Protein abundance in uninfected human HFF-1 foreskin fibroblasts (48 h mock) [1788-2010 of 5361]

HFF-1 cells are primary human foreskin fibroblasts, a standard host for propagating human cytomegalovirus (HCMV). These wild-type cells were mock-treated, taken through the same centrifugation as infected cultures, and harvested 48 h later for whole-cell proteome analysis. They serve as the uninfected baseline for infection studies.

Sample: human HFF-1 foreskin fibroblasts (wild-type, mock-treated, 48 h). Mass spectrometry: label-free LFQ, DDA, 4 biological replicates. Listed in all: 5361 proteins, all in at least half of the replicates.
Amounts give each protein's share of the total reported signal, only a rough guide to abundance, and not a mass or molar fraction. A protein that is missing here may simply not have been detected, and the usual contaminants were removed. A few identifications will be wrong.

| rank | symbol | description | share (ppm) | seen in |
| --- | --- | --- | --- | --- |
| 1788 | EPN1 | Epsin-1 | 62 | 4/4 |
| 1789 | EBNA1BP2 | Probable rRNA-processing protein EBP2 | 62 | 4/4 |
| 1790 | UCHL3 | Ubiquitin carboxyl-terminal hydrolase isozyme L3 | 62 | 4/4 |
| 1791 | SYMPK | Symplekin | 61 | 4/4 |
| 1792 | CERS2 | Ceramide synthase 2 | 61 | 4/4 |
| 1793 | FNDC3B | Fibronectin type III domain-containing protein 3B | 61 | 4/4 |
| 1794 | LMCD1 | LIM and cysteine-rich domains protein 1 | 61 | 4/4 |
| 1795 | MRPL37 | Large ribosomal subunit protein mL37 | 61 | 4/4 |
| 1796 | AHCTF1 | Protein ELYS | 61 | 4/4 |
| 1797 | DHX29 | ATP-dependent RNA helicase DHX29 | 61 | 4/4 |
| 1798 | TMEM119 | Transmembrane protein 119 | 61 | 4/4 |
| 1799 | HPCAL1/HPCA | Hippocalcin-like protein 1 | 61 | 4/4 |
| 1800 | ATG9A | Autophagy-related protein 9A | 61 | 4/4 |
| 1801 | CISD2 | CDGSH iron-sulfur domain-containing protein 2 | 61 | 4/4 |
| 1802 | CTHRC1 | Collagen triple helix repeat-containing protein 1 | 61 | 4/4 |
| 1803 | LSM4 | U6 snRNA-associated Sm-like protein LSm4 | 61 | 4/4 |
| 1804 | LACTB | Serine beta-lactamase-like protein LACTB, mitochondrial | 61 | 4/4 |
| 1805 | WDR82 | WD repeat-containing protein 82 | 60 | 4/4 |
| 1806 | POFUT2 | GDP-fucose protein O-fucosyltransferase 2 | 60 | 4/4 |
| 1807 | ANKRD13A | Ankyrin repeat domain-containing protein 13A | 60 | 4/4 |
| 1808 | PWP1 | Periodic tryptophan protein 1 homolog | 60 | 4/4 |
| 1809 | MON2 | Protein MON2 homolog | 60 | 4/4 |
| 1810 | ITGA6 | Integrin alpha-6 | 60 | 4/4 |
| 1811 | PIGT | GPI-anchor transamidase component PIGT | 60 | 4/4 |
| 1812 | CLIP2 | CAP-Gly domain-containing linker protein 2 | 60 | 4/4 |
| 1813 | CUL5 | Cullin-5 | 60 | 4/4 |
| 1814 | FSTL1 | Follistatin-related protein 1 | 60 | 4/4 |
| 1815 | FKBP7 | Peptidyl-prolyl cis-trans isomerase FKBP7 | 60 | 4/4 |
| 1816 | TEX10 | Testis-expressed protein 10 | 60 | 4/4 |
| 1817 | DNPEP | Aspartyl aminopeptidase | 60 | 4/4 |
| 1818 | HSBP1 | Heat shock factor-binding protein 1 | 60 | 4/4 |
| 1819 | NDUFB4 | NADH dehydrogenase [ubiquinone] 1 beta subcomplex subunit 4 | 60 | 4/4 |
| 1820 | MAP1S | Microtubule-associated protein 1S | 60 | 4/4 |
| 1821 | SEC24A | Protein transport protein Sec24A | 60 | 4/4 |
| 1822 | SAR1B | Small COPII coat GTPase SAR1B | 60 | 4/4 |
| 1823 | PCYT1A | Choline-phosphate cytidylyltransferase A | 60 | 4/4 |
| 1824 | TUBG1/TUBG2 | Tubulin gamma-1 chain | 60 | 4/4 |
| 1825 | TCEA1 | Transcription elongation factor A protein 1 | 59 | 4/4 |
| 1826 | CROCC | Rootletin | 59 | 4/4 |
| 1827 | FKBP15 | FK506-binding protein 15 | 59 | 4/4 |
| 1828 | LAMTOR5 | Ragulator complex protein LAMTOR5 | 59 | 4/4 |
| 1829 | RMDN1 | Regulator of microtubule dynamics protein 1 | 59 | 4/4 |
| 1830 | TTLL12 | Tubulin--tyrosine ligase-like protein 12 | 59 | 4/4 |
| 1831 | TIMM50 | Mitochondrial import inner membrane translocase subunit TIM50 | 59 | 4/4 |
| 1832 | PES1 | Pescadillo homolog | 59 | 4/4 |
| 1833 | USP10 | Ubiquitin carboxyl-terminal hydrolase 10 | 59 | 4/4 |
| 1834 | HLA-G | HLA class I histocompatibility antigen, alpha chain G | 59 | 4/4 |
| 1835 | KRT19 | Keratin, type I cytoskeletal 19 | 59 | 4/4 |
| 1836 | TAX1BP3 | Tax1-binding protein 3 | 59 | 4/4 |
| 1837 | TXNDC17 | Thioredoxin domain-containing protein 17 | 59 | 3/4 |
| 1838 | CMBL | Carboxymethylenebutenolidase homolog | 59 | 4/4 |
| 1839 | SRC | Proto-oncogene tyrosine-protein kinase Src | 59 | 4/4 |
| 1840 | SLTM | SAFB-like transcription modulator | 59 | 4/4 |
| 1841 | STRN3 | Striatin-3 | 59 | 4/4 |
| 1842 | MXRA8 | Matrix remodeling-associated protein 8 | 59 | 4/4 |
| 1843 | MRPS22 | Small ribosomal subunit protein mS22 | 58 | 4/4 |
| 1844 | NOSIP | Nitric oxide synthase-interacting protein | 58 | 4/4 |
| 1845 | IGFBP7 | Insulin-like growth factor-binding protein 7 | 58 | 4/4 |
| 1846 | MSRB3 | Methionine-R-sulfoxide reductase B3 | 58 | 4/4 |
| 1847 | CYBRD1 | Plasma membrane ascorbate-dependent reductase CYBRD1 | 58 | 4/4 |
| 1848 | ERC1 | ELKS/Rab6-interacting/CAST family member 1 | 58 | 4/4 |
| 1849 | NIT2 | Omega-amidase NIT2 | 58 | 4/4 |
| 1850 | PDE5A | cGMP-specific 3',5'-cyclic phosphodiesterase | 58 | 4/4 |
| 1851 | WASHC2A | WASH complex subunit 2A | 58 | 4/4 |
| 1852 | ALDH4A1 | Delta-1-pyrroline-5-carboxylate dehydrogenase, mitochondrial | 58 | 4/4 |
| 1853 | MFSD10 | Major facilitator superfamily domain-containing protein 10 | 58 | 4/4 |
| 1854 | XPNPEP1 | Xaa-Pro aminopeptidase 1 | 58 | 4/4 |
| 1855 | EDF1 | Endothelial differentiation-related factor 1 | 58 | 4/4 |
| 1856 | H1-10 | Histone H1.10 | 58 | 4/4 |
| 1857 | SMARCE1 | SWI/SNF-related matrix-associated actin-dependent regulator of chromatin subfamily E member 1 | 58 | 4/4 |
| 1858 | RASA1 | Ras GTPase-activating protein 1 | 58 | 4/4 |
| 1859 | NOL9 | Polynucleotide 5'-hydroxyl-kinase NOL9 | 58 | 4/4 |
| 1860 | ZNF207 | BUB3-interacting and GLEBS motif-containing protein ZNF207 | 57 | 4/4 |
| 1861 | SNRPB2 | U2 small nuclear ribonucleoprotein B'' | 57 | 4/4 |
| 1862 | NFKB2 | Nuclear factor NF-kappa-B p100 subunit | 57 | 4/4 |
| 1863 | CSTF3 | Cleavage stimulation factor subunit 3 | 57 | 4/4 |
| 1864 | RBMS2 | RNA-binding motif, single-stranded-interacting protein 2 | 57 | 4/4 |
| 1865 | LSM3 | U6 snRNA-associated Sm-like protein LSm3 | 57 | 4/4 |
| 1866 | FAM98A | Protein FAM98A | 57 | 4/4 |
| 1867 | HMOX2 | Heme oxygenase 2 | 57 | 4/4 |
| 1868 | TST | Thiosulfate sulfurtransferase | 57 | 4/4 |
| 1869 | MAP7D1 | MAP7 domain-containing protein 1 | 57 | 4/4 |
| 1870 | SRSF11 | Serine/arginine-rich splicing factor 11 | 57 | 4/4 |
| 1871 | ARHGEF1 | Rho guanine nucleotide exchange factor 1 | 57 | 4/4 |
| 1872 | STXBP3 | Syntaxin-binding protein 3 | 57 | 4/4 |
| 1873 | PBDC1 | Protein PBDC1 | 57 | 4/4 |
| 1874 | SLC12A2 | Solute carrier family 12 member 2 | 57 | 4/4 |
| 1875 | PACS1 | Phosphofurin acidic cluster sorting protein 1 | 57 | 4/4 |
| 1876 | MRPL4 | Large ribosomal subunit protein uL4m | 56 | 4/4 |
| 1877 | SH3BP4 | SH3 domain-binding protein 4 | 56 | 4/4 |
| 1878 | COX6A1 | Cytochrome c oxidase subunit 6A1, mitochondrial | 56 | 3/4 |
| 1879 | SNAP23 | Synaptosomal-associated protein 23 | 56 | 4/4 |
| 1880 | RELA | Transcription factor p65 | 56 | 4/4 |
| 1881 | DNAJC7 | DnaJ homolog subfamily C member 7 | 56 | 4/4 |
| 1882 | RETSAT | All-trans-retinol 13,14-reductase | 56 | 4/4 |
| 1883 | PRKAG1 | 5'-AMP-activated protein kinase subunit gamma-1 | 56 | 4/4 |
| 1884 | NDUFA6 | NADH dehydrogenase [ubiquinone] 1 alpha subcomplex subunit 6 | 56 | 4/4 |
| 1885 | EPS15 | Epidermal growth factor receptor substrate 15 | 56 | 4/4 |
| 1886 | DNAJC10 | DnaJ homolog subfamily C member 10 | 56 | 4/4 |
| 1887 | PRPF31 | U4/U6 small nuclear ribonucleoprotein Prp31 | 56 | 4/4 |
| 1888 | GSTM3 | Glutathione S-transferase Mu 3 | 56 | 4/4 |
| 1889 | NOC3L | Nucleolar complex protein 3 homolog | 56 | 4/4 |
| 1890 | RPRD1B | Regulation of nuclear pre-mRNA domain-containing protein 1B | 56 | 4/4 |
| 1891 | ITGA4 | Integrin alpha-4 | 56 | 4/4 |
| 1892 | LRRC15 | Leucine-rich repeat-containing protein 15 | 56 | 4/4 |
| 1893 | EXOC2 | Exocyst complex component 2 | 55 | 4/4 |
| 1894 | FBN1 | Fibrillin-1 | 55 | 4/4 |
| 1895 | RECK | Reversion-inducing cysteine-rich protein with Kazal motifs | 55 | 4/4 |
| 1896 | ERGIC3 | Endoplasmic reticulum-Golgi intermediate compartment protein 3 | 55 | 4/4 |
| 1897 | TSNAX | Translin-associated protein X | 55 | 4/4 |
| 1898 | CDC73 | Parafibromin | 55 | 4/4 |
| 1899 | LUC7L3 | Luc7-like protein 3 | 55 | 4/4 |
| 1900 | MRPL15 | Large ribosomal subunit protein uL15m | 55 | 4/4 |
| 1901 | NPC1 | NPC intracellular cholesterol transporter 1 | 55 | 4/4 |
| 1902 | TOR4A | Torsin-4A | 55 | 4/4 |
| 1903 | NPM3 | Nucleoplasmin-3 | 55 | 4/4 |
| 1904 | NDUFB9 | NADH dehydrogenase [ubiquinone] 1 beta subcomplex subunit 9 | 55 | 4/4 |
| 1905 | SUPT6H | Transcription elongation factor SPT6 | 55 | 4/4 |
| 1906 | NOTCH2 | Neurogenic locus notch homolog protein 2 | 55 | 4/4 |
| 1907 | METAP2 | Methionine aminopeptidase 2 | 55 | 4/4 |
| 1908 | NRBP1 | Nuclear receptor-binding protein | 55 | 4/4 |
| 1909 | ATP6V0A1 | V-type proton ATPase 116 kDa subunit a 1 | 55 | 4/4 |
| 1910 | UMPS | Uridine 5'-monophosphate synthase | 54 | 4/4 |
| 1911 | SYNE3 | Nesprin-3 | 54 | 4/4 |
| 1912 | AGFG1 | Arf-GAP domain and FG repeat-containing protein 1 | 54 | 4/4 |
| 1913 | SEL1L | Protein sel-1 homolog 1 | 54 | 4/4 |
| 1914 | GNA13 | Guanine nucleotide-binding protein subunit alpha-13 | 54 | 4/4 |
| 1915 | AAK1 | AP2-associated protein kinase 1 | 54 | 4/4 |
| 1916 | EIF1 | Eukaryotic translation initiation factor 1 | 54 | 4/4 |
| 1917 | TBCD | Tubulin-specific chaperone D | 54 | 4/4 |
| 1918 | PRPF4 | U4/U6 small nuclear ribonucleoprotein Prp4 | 54 | 4/4 |
| 1919 | GRB2 | Growth factor receptor-bound protein 2 | 54 | 4/4 |
| 1920 | SELENBP1 | Methanethiol oxidase | 54 | 4/4 |
| 1921 | XPO7 | Exportin-7 | 54 | 4/4 |
| 1922 | SKIC3 | Superkiller complex protein 3 | 54 | 4/4 |
| 1923 | CHCHD3 | MICOS complex subunit MIC19 | 54 | 4/4 |
| 1924 | NIPSNAP1 | Protein NipSnap homolog 1 | 54 | 4/4 |
| 1925 | STX7 | Syntaxin-7 | 54 | 4/4 |
| 1926 | LAMTOR3 | Ragulator complex protein LAMTOR3 | 54 | 4/4 |
| 1927 | HK2 | Hexokinase-2 | 54 | 4/4 |
| 1928 | SEC23B | Protein transport protein Sec23B | 54 | 4/4 |
| 1929 | MTX1 | Metaxin-1 | 54 | 4/4 |
| 1930 | RCC2 | Protein RCC2 | 54 | 4/4 |
| 1931 | RNPS1 | RNA-binding protein with serine-rich domain 1 | 54 | 4/4 |
| 1932 | SGTA | Small glutamine-rich tetratricopeptide repeat-containing protein alpha | 53 | 4/4 |
| 1933 | POP1 | Ribonucleases P/MRP protein subunit POP1 | 53 | 4/4 |
| 1934 | TAPBP | Tapasin | 53 | 4/4 |
| 1935 | EIF4G3 | Eukaryotic translation initiation factor 4 gamma 3 | 53 | 4/4 |
| 1936 | PLEKHO2 | Pleckstrin homology domain-containing family O member 2 | 53 | 4/4 |
| 1937 | ACOX3 | Peroxisomal acyl-coenzyme A oxidase 3 | 53 | 4/4 |
| 1938 | NUP88 | Nuclear pore complex protein Nup88 | 53 | 4/4 |
| 1939 | POLDIP3 | Polymerase delta-interacting protein 3 | 53 | 4/4 |
| 1940 | COG6 | Conserved oligomeric Golgi complex subunit 6 | 53 | 4/4 |
| 1941 | STRN | Striatin | 53 | 4/4 |
| 1942 | CDK11B | Cyclin-dependent kinase 11B | 53 | 4/4 |
| 1943 | NT5C2 | Cytosolic purine 5'-nucleotidase | 53 | 4/4 |
| 1944 | DOCK5 | Dedicator of cytokinesis protein 5 | 53 | 4/4 |
| 1945 | DGKA | Diacylglycerol kinase alpha | 53 | 4/4 |
| 1946 | CBR3 | Carbonyl reductase [NADPH] 3 | 53 | 4/4 |
| 1947 | VPS45 | Vacuolar protein sorting-associated protein 45 | 53 | 4/4 |
| 1948 | EIF1AX/EIF1AY | Eukaryotic translation initiation factor 1A, X-chromosomal | 53 | 4/4 |
| 1949 | CLCC1 | Chloride channel CLIC-like protein 1 | 53 | 4/4 |
| 1950 | PARP10 | Protein mono-ADP-ribosyltransferase PARP10 | 53 | 3/4 |
| 1951 | CCDC6 | Coiled-coil domain-containing protein 6 | 53 | 4/4 |
| 1952 | IMPDH1 | Inosine-5'-monophosphate dehydrogenase 1 | 53 | 4/4 |
| 1953 | HINT2 | Adenosine 5'-monophosphoramidase HINT2 | 53 | 4/4 |
| 1954 | ERLEC1 | Endoplasmic reticulum lectin 1 | 52 | 4/4 |
| 1955 | DOCK10 | Dedicator of cytokinesis protein 10 | 52 | 4/4 |
| 1956 | RAE1 | mRNA export factor RAE1 | 52 | 4/4 |
| 1957 | SKIC8 | Superkiller complex protein 8 | 52 | 4/4 |
| 1958 | MAN2A1 | Alpha-mannosidase 2 | 52 | 4/4 |
| 1959 | DDX54 | ATP-dependent RNA helicase DDX54 | 52 | 4/4 |
| 1960 | TRA2A | Transformer-2 protein homolog alpha | 52 | 4/4 |
| 1961 | EFL1 | Elongation factor-like GTPase 1 | 52 | 4/4 |
| 1962 | ELMO2 | Engulfment and cell motility protein 2 | 52 | 4/4 |
| 1963 | NEMF | Ribosome quality control complex subunit NEMF | 52 | 4/4 |
| 1964 | NUP188 | Nucleoporin NUP188 | 52 | 4/4 |
| 1965 | SPCS1 | Signal peptidase complex subunit 1 | 52 | 4/4 |
| 1966 | PUM3 | Pumilio homolog 3 | 52 | 4/4 |
| 1967 | PTMS | Parathymosin | 52 | 4/4 |
| 1968 | SCPEP1 | Retinoid-inducible serine carboxypeptidase | 52 | 4/4 |
| 1969 | RAP2B | Ras-related protein Rap-2b | 52 | 4/4 |
| 1970 | UQCRQ | Cytochrome b-c1 complex subunit 8 | 52 | 4/4 |
| 1971 | OSBPL8 | Oxysterol-binding protein-related protein 8 | 52 | 4/4 |
| 1972 | MAPK14 | Mitogen-activated protein kinase 14 | 52 | 4/4 |
| 1973 | BGN | Biglycan | 52 | 4/4 |
| 1974 | ATP6V1G1 | V-type proton ATPase subunit G 1 | 52 | 4/4 |
| 1975 | GFUS | GDP-L-fucose synthase | 52 | 4/4 |
| 1976 | HOOK3 | Protein Hook homolog 3 | 51 | 4/4 |
| 1977 | DDRGK1 | DDRGK domain-containing protein 1 | 51 | 4/4 |
| 1978 | MRTO4 | mRNA turnover protein 4 homolog | 51 | 4/4 |
| 1979 | GOLGA5 | Golgin subfamily A member 5 | 51 | 4/4 |
| 1980 | SLC25A12 | Electrogenic aspartate/glutamate antiporter SLC25A12, mitochondrial | 51 | 4/4 |
| 1981 | ATP5MK | ATP synthase F(0) complex subunit k, mitochondrial | 51 | 4/4 |
| 1982 | MYG1 | MYG1 exonuclease | 51 | 4/4 |
| 1983 | CTBP1 | C-terminal-binding protein 1 | 51 | 4/4 |
| 1984 | UBE2M | NEDD8-conjugating enzyme Ubc12 | 51 | 4/4 |
| 1985 | PPP1R9B | Neurabin-2 | 51 | 4/4 |
| 1986 | RPS6KA3 | Ribosomal protein S6 kinase alpha-3 | 51 | 4/4 |
| 1987 | IST1 | IST1 homolog | 51 | 4/4 |
| 1988 | AFAP1 | Actin filament-associated protein 1 | 51 | 4/4 |
| 1989 | DLG1 | Disks large homolog 1 | 51 | 4/4 |
| 1990 | MRE11 | Double-strand break repair protein MRE11 | 51 | 4/4 |
| 1991 | GLYR1 | Cytokine-like nuclear factor N-PAC | 51 | 4/4 |
| 1992 | EIF2B2 | Translation initiation factor eIF2B subunit beta | 51 | 4/4 |
| 1993 | TES | Testin | 51 | 4/4 |
| 1994 | GNPDA1 | Glucosamine-6-phosphate deaminase 1 | 51 | 4/4 |
| 1995 | BLVRA | Biliverdin reductase A | 51 | 4/4 |
| 1996 | TMED4 | Transmembrane emp24 domain-containing protein 4 | 51 | 4/4 |
| 1997 | MRPL1 | Large ribosomal subunit protein uL1m | 51 | 4/4 |
| 1998 | ACSL1 | Long-chain-fatty-acid--CoA ligase 1 | 51 | 4/4 |
| 1999 | RIC8A | Chaperone Ric-8A | 50 | 4/4 |
| 2000 | LIPA | Lysosomal acid lipase/cholesteryl ester hydrolase | 50 | 4/4 |
| 2001 | ACACA | Acetyl-CoA carboxylase 1 | 50 | 4/4 |
| 2002 | ARSA | Arylsulfatase A | 50 | 4/4 |
| 2003 | MFN2 | Mitofusin-2 | 50 | 4/4 |
| 2004 | PI4K2A | Phosphatidylinositol 4-kinase type 2-alpha | 50 | 4/4 |
| 2005 | WNK1 | Serine/threonine-protein kinase WNK1 | 50 | 4/4 |
| 2006 | RBFOX2 | RNA binding protein fox-1 homolog 2 | 50 | 4/4 |
| 2007 | NDUFAF2 | NADH dehydrogenase [ubiquinone] 1 alpha subcomplex assembly factor 2 | 50 | 4/4 |
| 2008 | UGGT2 | UDP-glucose:glycoprotein glucosyltransferase 2 | 50 | 4/4 |
| 2009 | ZC3H14 | Zinc finger CCCH domain-containing protein 14 | 50 | 4/4 |
| 2010 | MRPL3 | Large ribosomal subunit protein uL3m | 50 | 4/4 |